Total proteome of mouse primary cortical neurons transduced with mCherry (rows 1–337 of 4723)

Cortical neurons were dissociated from mouse embryos, grown in culture and transduced by lentivirus with mCherry as a control for neurons expressing aggregating proteins. Whole-cell SDS lysates were digested and measured to give the overall protein content of the cultures.

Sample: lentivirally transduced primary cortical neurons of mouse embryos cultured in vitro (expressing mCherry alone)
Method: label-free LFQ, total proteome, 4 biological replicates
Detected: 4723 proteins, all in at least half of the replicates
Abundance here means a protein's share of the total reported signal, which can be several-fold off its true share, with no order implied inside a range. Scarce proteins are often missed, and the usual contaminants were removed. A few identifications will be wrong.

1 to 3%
Actin, cytoplasmic 2 (Actg1) [P63260]; Histone H2B type 1-C/E/G (H2bc4/H2bc9/H2bc14/…) [Q6ZWY9]; Histone H4 (H4c1) [P62806]; Tubulin alpha-1A chain (Tuba1a/Tuba3a) [P68369]; Tubulin beta-4B chain (Tubb4b) [P68372].

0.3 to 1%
Sodium/potassium-transporting ATPase subunit alpha-3 (Atp1a3) [Q6PIC6]; ATP synthase F(1) complex subunit alpha, mitochondrial (Atp5f1a) [Q03265]; ATP synthase F(1) complex catalytic subunit beta, mitochondrial (Atp5f1b) [P56480]; Calcium/calmodulin-dependent protein kinase type II subunit beta (Camk2b) [P28652]; Cofilin-1 (Cfl1) [P18760]; Creatine kinase B-type (Ckb) [Q04447]; Clathrin heavy chain 1 (Cltc) [Q68FD5]; Dihydropyrimidinase-related protein 1 (Crmp1) [Q6P1J1]; ATP-dependent RNA helicase A (Dhx9) [O70133]; Dihydropyrimidinase-related protein 2 (Dpysl2) [O08553]; Dihydropyrimidinase-like 3 (Dpysl3) [E9PWE8]; Dihydropyrimidinase-related protein 5 (Dpysl5) [Q9EQF6]; Cytoplasmic dynein 1 heavy chain 1 (Dync1h1) [Q9JHU4]; Elongation factor 1-alpha 1 (Eef1a1) [P10126]; Elongation factor 2 (Eef2) [P58252]; Fatty acid synthase (Fasn) [P19096]; Glyceraldehyde-3-phosphate dehydrogenase (Gapdh) [P16858]; Histone H1.3 (H1-3) [P43277]; Histone H3.2 (H3c2) [P84228]; Histone H2A type 2-A (Hist2h2aa1/H2ac20) [Q6GSS7]; Heterogeneous nuclear ribonucleoprotein U (Hnrnpu) [Q8VEK3]; Heat shock protein HSP 90-beta (Hsp90ab1) [P11499]; Heat shock cognate 71 kDa protein (Hspa8) [P63017]; Microtubule-associated protein 1B (Map1b) [P14873]; Myosin-10 (Myh10) [Q61879]; Small ribosomal subunit protein eS4 (Rps4x) [P62702]; ADP/ATP translocase 1 (Slc25a4) [P48962]; Spectrin alpha chain, non-erythrocytic 1 (Sptan1) [P16546]; Spectrin beta chain, non-erythrocytic 1 (Sptbn1) [Q62261].
Tubulin beta-2B chain (Tubb2b) [Q9CWF2]; Tubulin beta-3 chain (Tubb3) [Q9ERD7]; Ubiquitin-like modifier-activating enzyme 1 (Uba1) [Q02053]; 14-3-3 protein zeta/delta (Ywhaz) [P63101].

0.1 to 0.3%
Acetyl-CoA acetyltransferase, mitochondrial (Acat1) [Q8QZT1]; ATP-citrate synthase (Acly) [Q3V117]; Aconitate hydratase, mitochondrial (Aco2) [Q99KI0]; Fructose-bisphosphate aldolase A (Aldoa) [P05064]; Ankyrin-2 (Ank2) [Q8C8R3]; AP-2 complex subunit alpha-2 (Ap2a2) [P17427]; AP-2 complex subunit beta (Ap2b1) [Q9DBG3]; AP-2 complex subunit mu (Ap2m1) [P84091]; AP-3 complex subunit beta-2 (Ap3b2) [Q9JME5]; Apolipoprotein E (Apoe) [P08226]; ADP-ribosylation factor 3 (Arf3/Arf1) [P61205]; ATP synthase F(1) complex subunit gamma, mitochondrial (Atp5f1c) [Q91VR2]; ATP synthase peripheral stalk subunit OSCP, mitochondrial (Atp5po) [Q9DB20]; V-type proton ATPase catalytic subunit A (Atp6v1a) [P50516]; Brain acid soluble protein 1 (Basp1) [Q91XV3]; T-complex protein 1 subunit beta (Cct2) [P80314]; T-complex protein 1 subunit gamma (Cct3) [P80318]; T-complex protein 1 subunit delta (Cct4) [P80315]; T-complex protein 1 subunit epsilon (Cct5) [P80316]; T-complex protein 1 subunit zeta (Cct6a) [P80317].
T-complex protein 1 subunit eta (Cct7) [P80313]; T-complex protein 1 subunit theta (Cct8) [P42932]; Contactin-1 (Cntn1) [P12960]; Coatomer subunit alpha (Copa) [Q8CIE6]; Citrate synthase, mitochondrial (Cs) [Q9CZU6]; Exportin-2 (Cse1l) [Q9ERK4]; Drebrin (Dbn1) [Q9QXS6]; Serine/threonine-protein kinase DCLK1 (Dclk1) [Q9JLM8]; ATP-dependent RNA helicase DDX3X (Ddx3x) [Q62167]; Probable ATP-dependent RNA helicase DDX5 (Ddx5) [Q61656]; Dynamin-1 (Dnm1) [P39053]; Elongation factor 1-gamma (Eef1g) [Q9D8N0]; Eukaryotic initiation factor 4A-I (Eif4a1) [P60843]; Alpha-enolase (Eno1) [P17182]; Bifunctional glutamate/proline--tRNA ligase (Eprs1) [Q8CGC7]; Fatty acid-binding protein, brain (Fabp7) [P51880]; Fascin (Fscn1) [Q61553]; Rab GDP dissociation inhibitor alpha (Gdi1) [P50396]; Guanine nucleotide-binding protein G(o) subunit alpha (Gnao1) [P18872]; Guanine nucleotide-binding protein G(I)/G(S)/G(T) subunit beta-1 (Gnb1) [P62874].
Histone H1.5 (H1-5) [P43276]; Hexokinase-1 (Hk1) [P17710]; Heterogeneous nuclear ribonucleoprotein A0 (Hnrnpa0) [Q9CX86]; Heterogeneous nuclear ribonucleoprotein A1 (Hnrnpa1) [P49312]; Heterogeneous nuclear ribonucleoproteins A2/B1 (Hnrnpa2b1) [O88569]; Heterogeneous nuclear ribonucleoprotein A3 (Hnrnpa3) [Q8BG05]; Heterogeneous nuclear ribonucleoprotein H (Hnrnph1) [O35737]; Heterogeneous nuclear ribonucleoprotein K (Hnrnpk) [P61979]; Heterogeneous nuclear ribonucleoprotein L (Hnrnpl) [Q8R081]; Heterogeneous nuclear ribonucleoprotein M (Hnrnpm) [Q9D0E1]; Heterochromatin protein 1-binding protein 3 (Hp1bp3) [Q3TEA8]; Heat shock protein HSP 90-alpha (Hsp90aa1) [P07901]; Endoplasmin (Hsp90b1) [P08113]; Endoplasmic reticulum chaperone BiP (Hspa5) [P20029]; Stress-70 protein, mitochondrial (Hspa9) [P38647]; 60 kDa heat shock protein, mitochondrial (Hspd1) [P63038]; Isocitrate dehydrogenase [NADP] cytoplasmic (Idh1) [O88844]; Kinesin heavy chain isoform 5C (Kif5c) [P28738]; Laminin subunit alpha-1 (Lama1) [P19137]; Laminin subunit gamma-1 (Lamc1) [P02468].
L-lactate dehydrogenase A chain (Ldha) [P06151]; Actin cross-linking family 7 (Macf1) [B1ARU4]; Core histone macro-H2A.2 (Macroh2a2) [Q8CCK0]; Microtubule-associated protein 2 (Map2) [P20357]; Microtubule-associated protein tau (Mapt) [P10637]; Matrin-3 (Matr3) [Q8K310]; Malate dehydrogenase, mitochondrial (Mdh2) [P08249]; Lactadherin (Mfge8) [P21956]; Unconventional myosin-Va (Myo5a) [Q99104]; Neural cell adhesion molecule 1 (Ncam1) [P13595]; Nucleoside diphosphate kinase B (Nme2) [Q01768]; Non-POU domain-containing octamer-binding protein (Nono) [Q99K48]; Nucleophosmin (Npm1) [Q61937]; Vesicle-fusing ATPase (Nsf) [P46460]; Succinyl-CoA:3-ketoacid coenzyme A transferase 1, mitochondrial (Oxct1) [Q9D0K2]; Polyadenylate-binding protein 1 (Pabpc1) [P29341]; Poly(rC)-binding protein 2 (Pcbp2) [Q61990]; Protein disulfide-isomerase A3 (Pdia3) [P27773]; Phosphatidylethanolamine-binding protein 1 (Pebp1) [P70296]; ATP-dependent 6-phosphofructokinase, muscle type (Pfkm) [P47857].
Phosphoglycerate mutase 1 (Pgam1) [Q9DBJ1]; Phosphoglycerate kinase 1 (Pgk1) [P09411]; Pyruvate kinase PKM (Pkm) [P52480]; Peptidyl-prolyl cis-trans isomerase A (Ppia) [P17742]; Serine/threonine-protein phosphatase 2A 65 kDa regulatory subunit A alpha isoform (Ppp2r1a) [Q76MZ3]; Peroxiredoxin-2 (Prdx2) [Q61171]; Pre-mRNA-processing-splicing factor 8 (Prpf8) [Q99PV0]; Glycogen phosphorylase, brain form (Pygb) [Q8CI94]; Small ribosomal subunit protein RACK1 (Rack1) [P68040]; GTP-binding nuclear protein Ran (Ran) [P62827]; Large ribosomal subunit protein uL16 (Rpl10/Rpl10l) [Q6ZWV3]; Large ribosomal subunit protein uL1 (Rpl10a) [P53026]; Large ribosomal subunit protein eL13 (Rpl13) [P47963]; Large ribosomal subunit protein uL13 (Rpl13a) [P19253]; Large ribosomal subunit protein eL15 (Rpl15) [Q9CZM2]; Large ribosomal subunit protein eL18 (Rpl18) [P35980]; Large ribosomal subunit protein eL20 (Rpl18a) [P62717]; Large ribosomal subunit protein uL23 (Rpl23a) [P62751]; Large ribosomal subunit protein uL24 (Rpl26) [P61255]; Large ribosomal subunit protein eL27 (Rpl27) [P61358].
Large ribosomal subunit protein eL28 (Rpl28) [P41105]; Large ribosomal subunit protein uL3 (Rpl3) [P27659]; Large ribosomal subunit protein eL31 (Rpl31) [P62900]; Large ribosomal subunit protein uL4 (Rpl4) [Q9D8E6]; Large ribosomal subunit protein uL18 (Rpl5) [P47962]; Large ribosomal subunit protein eL6 (Rpl6) [P47911]; Large ribosomal subunit protein uL30 (Rpl7) [P14148]; Large ribosomal subunit protein eL8 (Rpl7a) [P12970]; Large ribosomal subunit protein uL2 (Rpl8) [P62918]; Small ribosomal subunit protein uS17 (Rps11) [P62281]; Small ribosomal subunit protein uS15 (Rps13) [P62301]; Small ribosomal subunit protein uS9 (Rps16) [P14131]; Small ribosomal subunit protein uS13 (Rps18) [P62270]; Small ribosomal subunit protein uS5 (Rps2) [P25444]; Ubiquitin-ribosomal protein eS31 fusion protein (Rps27a) [P62983]; Small ribosomal subunit protein uS3 (Rps3) [P62908]; Small ribosomal subunit protein eS1 (Rps3a) [P97351]; Small ribosomal subunit protein eS6 (Rps6) [P62754]; Small ribosomal subunit protein eS7 (Rps7) [P62082]; Small ribosomal subunit protein eS8 (Rps8) [P62242].
Small ribosomal subunit protein uS4 (Rps9) [Q6ZWN5]; Small ribosomal subunit protein uS2 (Rpsa) [P14206]; Splicing factor, proline- and glutamine-rich (Sfpq) [Q8VIJ6]; U5 small nuclear ribonucleoprotein 200 kDa helicase (Snrnp200) [Q6P4T2]; Spectrin beta chain (Sptbn2) [Q68FG2]; Syntaxin-binding protein 1 (Stxbp1) [O08599]; Synapsin-1 (Syn1) [O88935]; T-complex protein 1 subunit alpha (Tcp1) [P11983]; Transketolase (Tkt) [P40142]; DNA topoisomerase 2-beta (Top2b) [Q64511]; Triosephosphate isomerase (Tpi1) [P17751]; Transcription intermediary factor 1-beta (Trim28) [Q62318]; Tubulin alpha-1B chain (Tuba1b) [P05213]; Tubulin beta-5 chain (Tubb5) [P99024]; Ubiquitin carboxyl-terminal hydrolase isozyme L1 (Uchl1) [Q9R0P9]; Cytochrome b-c1 complex subunit 2, mitochondrial (Uqcrc2) [Q9DB77]; Transitional endoplasmic reticulum ATPase (Vcp) [Q01853]; Vimentin (Vim) [P20152]; 14-3-3 protein epsilon (Ywhae) [P62259]; 14-3-3 protein gamma (Ywhag) [P61982].

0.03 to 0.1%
Alanine--tRNA ligase, cytoplasmic (Aars1) [Q8BGQ7]; Cytosolic acyl coenzyme A thioester hydrolase (Acot7) [Q91V12]; Actin, alpha cardiac muscle 1 (Actc1/Acta1/Acta2/…) [P68033]; Alpha-centractin (Actr1a) [P61164]; Actin-related protein 3 (Actr3) [Q99JY9]; Adenosylhomocysteinase (Ahcy) [P50247]; Acidic leucine-rich nuclear phosphoprotein 32 family member A (Anp32a) [O35381]; AP-2 complex subunit alpha-1 (Ap2a1) [P17426]; AP-3 complex subunit delta-1 (Ap3d1) [O54774]; Actin-related protein 2/3 complex subunit 1A (Arpc1a) [Q9R0Q6]; Actin-related protein 2/3 complex subunit 2 (Arpc2) [Q9CVB6]; Sodium/potassium-transporting ATPase subunit beta-1 (Atp1b1) [P14094]; Sarcoplasmic/endoplasmic reticulum calcium ATPase 2 (Atp2a2) [O55143]; Plasma membrane calcium-transporting ATPase 1 (Atp2b1) [G5E829]; ATP synthase peripheral stalk subunit b, mitochondrial (Atp5pb) [Q9CQQ7].
ATP synthase peripheral stalk subunit d, mitochondrial (Atp5pd) [Q9DCX2]; V-type proton ATPase subunit B, brain isoform (Atp6v1b2) [P62814]; Barrier-to-autointegration factor (Banf1) [O54962]; D-beta-hydroxybutyrate dehydrogenase, mitochondrial (Bdh1) [Q80XN0]; Calreticulin (Calr) [P14211]; Calcium/calmodulin-dependent protein kinase type II subunit alpha (Camk2a) [P11798]; Cullin-associated NEDD8-dissociated protein 1 (Cand1) [Q6ZQ38]; Calnexin (Canx) [P35564]; Cold shock domain-containing protein E1 (Csde1) [Q91W50]; Casein kinase II subunit alpha (Csnk2a1) [Q60737]; Cytoplasmic FMR1-interacting protein 2 (Cyfip2) [Q5SQX6]; Aspartate--tRNA ligase, cytoplasmic (Dars1) [Q922B2]; Dynactin subunit 1 (Dctn1) [O08788]; ATP-dependent RNA helicase DDX1 (Ddx1) [Q91VR5]; Probable ATP-dependent RNA helicase DDX17 (Ddx17) [Q501J6].
Spliceosome RNA helicase Ddx39b (Ddx39b) [Q9Z1N5]; ATP-dependent RNA helicase DHX15 (Dhx15) [O35286]; Dynamin-1-like protein (Dnm1l) [Q8K1M6]; Destrin (Dstn) [Q9R0P5]; Dynein light chain 1, cytoplasmic (Dynll1) [P63168]; 116 kDa U5 small nuclear ribonucleoprotein component (Eftud2) [O08810]; Eukaryotic translation initiation factor 3 subunit A (Eif3a) [P23116]; Eukaryotic translation initiation factor 3 subunit C (Eif3c) [Q8R1B4]; Eukaryotic initiation factor 4A-III (Eif4a3) [Q91VC3]; Eukaryotic translation initiation factor 5A-1 (Eif5a/Eif5a2) [P63242]; Band 4.1-like protein 1 (Epb41l1) [Q9Z2H5]; Fatty acid-binding protein 5 (Fabp5) [Q05816]; FERM, ARHGEF and pleckstrin domain-containing protein 1 (Farp1) [F8VPU2]; Rab GDP dissociation inhibitor beta (Gdi2) [Q61598]; Glutamate dehydrogenase 1, mitochondrial (Glud1) [P26443].
Aspartate aminotransferase, mitochondrial (Got2) [P05202]; Glucose-6-phosphate isomerase (Gpi) [P06745]; Neuronal membrane glycoprotein M6-a (Gpm6a) [P35802]; Glutathione S-transferase Mu 1 (Gstm1) [P10649]; Glutathione S-transferase P 1 (Gstp1/Gstp2) [P19157]; Histone H1.0 (H1-0) [P10922]; Histone H1.4 (H1-4) [P43274]; Histone H2A.V (H2az2/H2az1) [Q3THW5]; Trifunctional enzyme subunit alpha, mitochondrial (Hadha) [Q8BMS1]; Histone H2A type 1-F (Hist1h2af/H2ac25/H2ac12/…) [Q8CGP5]; High mobility group protein B1 (Hmgb1) [P63158]; Hydroxymethylglutaryl-CoA synthase, cytoplasmic (Hmgcs1) [Q8JZK9]; Heterogeneous nuclear ribonucleoproteins C1/C2 (Hnrnpc) [Q9Z204]; Heterogeneous nuclear ribonucleoprotein D0 (Hnrnpd) [Q60668]; Heterogeneous nuclear ribonucleoprotein L-like (Hnrnpll) [Q921F4].
Heterogeneous nuclear ribonucleoprotein Q (Hnrnpr) [Q8VHM5]; Heterogeneous nuclear ribonucleoprotein U-like protein 2 (Hnrnpul2) [Q00PI9]; Heat shock 70 kDa protein 4 (Hspa4) [Q61316]; Isoleucine--tRNA ligase, cytoplasmic (Iars1) [Q8BU30]; Isocitrate dehydrogenase [NAD] subunit alpha, mitochondrial (Idh3a) [Q9D6R2]; Isocitrate dehydrogenase [NAD] subunit, mitochondrial (Idh3b) [Q91VA7]; MICOS complex subunit Mic60 (Immt) [Q8CAQ8]; Kinesin-like protein KIF2A (Kif2a) [P28740]; Importin subunit beta-1 (Kpnb1) [P70168]; Laminin subunit beta-1 (Lamb1) [P02469]; Leucine--tRNA ligase, cytoplasmic (Lars1) [Q8BMJ2]; L-lactate dehydrogenase B chain (Ldhb) [P16125]; Lamin-B1 (Lmnb1) [P14733]; Prolow-density lipoprotein receptor-related protein 1 (Lrp1) [Q91ZX7]; Leucine-rich PPR motif-containing protein, mitochondrial (Lrpprc) [Q6PB66].
Core histone macro-H2A.1 (Macroh2a1) [Q9QZQ8]; Mitogen-activated protein kinase 1 (Mapk1) [P63085]; Microtubule-associated protein RP/EB family member 2 (Mapre2) [Q8R001]; Malate dehydrogenase, cytoplasmic (Mdh1) [P14152]; Macrophage migration inhibitory factor (Mif) [P34884]; Myelin expression factor 2 (Myef2) [Q8C854]; Unconventional myosin-XVIIIa (Myo18a) [Q9JMH9]; Neurobeachin (Nbea) [Q9EPN1]; Neurochondrin (Ncdn) [Q9Z0E0]; Nck-associated protein 1 (Nckap1) [P28660]; Nucleolin (Ncl) [P09405]; NADH-ubiquinone oxidoreductase 75 kDa subunit, mitochondrial (Ndufs1) [Q91VD9]; Puromycin-sensitive aminopeptidase (Npepps) [Q11011]; Proliferation-associated protein 2G4 (Pa2g4) [P50580]; Pyruvate dehydrogenase E1 component subunit alpha, somatic form, mitochondrial (Pdha1) [P35486].
Pyruvate dehydrogenase E1 component subunit beta, mitochondrial (Pdhb) [Q9D051]; Profilin-1 (Pfn1) [P62962]; Prohibitin-2 (Phb2) [O35129]; D-3-phosphoglycerate dehydrogenase (Phgdh) [Q61753]; Serine/threonine-protein phosphatase PP1-alpha catalytic subunit (Ppp1ca) [P62137]; Peroxiredoxin-1 (Prdx1) [P35700]; cAMP-dependent protein kinase catalytic subunit beta (Prkacb) [P68181]; cAMP-dependent protein kinase type II-beta regulatory subunit (Prkar2b) [P31324]; Pre-mRNA-processing factor 19 (Prpf19) [Q99KP6]; Pleckstrin and Sec7 domain containing 3 (Psd3) [E9PUC5]; 26S proteasome non-ATPase regulatory subunit 11 (Psmd11) [Q8BG32]; 26S proteasome non-ATPase regulatory subunit 2 (Psmd2) [Q8VDM4]; 26S proteasome non-ATPase regulatory subunit 3 (Psmd3) [P14685]; Ras-related protein Rab-1A (Rab1a) [P62821]; Ras-related protein Rab-6A (Rab6a) [P35279].
RNA-binding motif protein, X chromosome (Rbmx) [Q9WV02]; Large ribosomal subunit protein uL5 (Rpl11) [Q9CXW4]; Large ribosomal subunit protein eL14 (Rpl14) [Q9CR57]; Large ribosomal subunit protein uL22 (Rpl17) [Q9CPR4]; Large ribosomal subunit protein eL19 (Rpl19) [P84099]; Large ribosomal subunit protein eL21 (Rpl21) [O09167]; Large ribosomal subunit protein uL14 (Rpl23) [P62830]; Large ribosomal subunit protein eL24 (Rpl24) [Q8BP67]; Large ribosomal subunit protein uL15 (Rpl27a) [P14115]; Large ribosomal subunit protein eL32 (Rpl32) [P62911]; Large ribosomal subunit protein eL34 (Rpl34) [Q9D1R9]; Large ribosomal subunit protein uL29 (Rpl35) [Q6ZWV7]; Large ribosomal subunit protein eL33 (Rpl35a) [O55142]; Large ribosomal subunit protein eL43 (Rpl37a) [P61514]; Large ribosomal subunit protein uL6 (Rpl9) [P51410].
Large ribosomal subunit protein uL10 (Rplp0) [P14869]; Small ribosomal subunit protein uS11 (Rps14) [P62264]; Small ribosomal subunit protein uS19 (Rps15) [P62843]; Small ribosomal subunit protein uS8 (Rps15a) [P62245]; Small ribosomal subunit protein eS17 (Rps17) [P63276]; Small ribosomal subunit protein eS19 (Rps19) [Q9CZX8]; Small ribosomal subunit protein uS12 (Rps23) [P62267]; Small ribosomal subunit protein eS25 (Rps25) [P62852]; Small ribosomal subunit protein eS26 (Rps26) [P62855]; Small ribosomal subunit protein uS7 (Rps5) [P97461]; RNA-splicing ligase RtcB homolog (Rtcb) [Q99LF4]; Reticulon-1 (Rtn1) [Q8K0T0]; Reticulon-4 (Rtn4) [Q99P72]; Succinate dehydrogenase [ubiquinone] flavoprotein subunit, mitochondrial (Sdha) [Q8K2B3]; Electrogenic aspartate/glutamate antiporter SLC25A12, mitochondrial (Slc25a12) [Q8BH59].
Mitochondrial glutamate carrier 1 (Slc25a22) [Q9D6M3]; Solute carrier family 25 member 3 (Slc25a3) [Q8VEM8]; ADP/ATP translocase 2 (Slc25a5) [P51881]; Staphylococcal nuclease domain-containing protein 1 (Snd1) [Q78PY7]; SRC kinase signaling inhibitor 1 (Srcin1) [Q9QWI6]; Serine/arginine-rich splicing factor 1 (Srsf1) [Q6PDM2]; Serine/arginine-rich splicing factor 3 (Srsf3) [P84104]; Serine/arginine-rich splicing factor 7 (Srsf7) [Q8BL97]; Lupus La protein homolog (Ssb) [P32067]; Stress-induced-phosphoprotein 1 (Stip1) [Q60864]; Synaptotagmin-1 (Syt1) [P46096]; Traf2 and NCK-interacting protein kinase (Tnik) [P83510]; Tubulin beta-2A chain (Tubb2a) [Q7TMM9]; Tubulin beta-4A chain (Tubb4a) [Q9D6F9]; Elongation factor Tu, mitochondrial (Tufm) [Q8BFR5].
Ubiquitin carboxyl-terminal hydrolase 5 (Usp5) [P56399]; Non-selective voltage-gated ion channel VDAC1 (Vdac1) [Q60932]; Non-selective voltage-gated ion channel VDAC3 (Vdac3) [Q60931]; Vacuolar protein sorting-associated protein 35 (Vps35) [Q9EQH3]; WD repeat-containing protein 1 (Wdr1) [O88342]; Tyrosine--tRNA ligase, cytoplasmic (Yars1) [Q91WQ3]; 14-3-3 protein beta/alpha (Ywhab) [Q9CQV8]; 14-3-3 protein eta (Ywhah) [P68510]; 14-3-3 protein theta (Ywhaq) [P68254].

Cytoskeletal proteins lead the list, with tubulins, actin, dynein heavy chain and spectrins near the top, together with the neuron-enriched proteins Map2, Map1b, tubulin beta-3, Uchl1, Stxbp1, the neuronal Na/K-ATPase alpha-3 subunit and the Crmp/Dpysl family that guides growing axons. Histones rank high as well. Cultures prepared from embryonic cortex can contain some glial cells.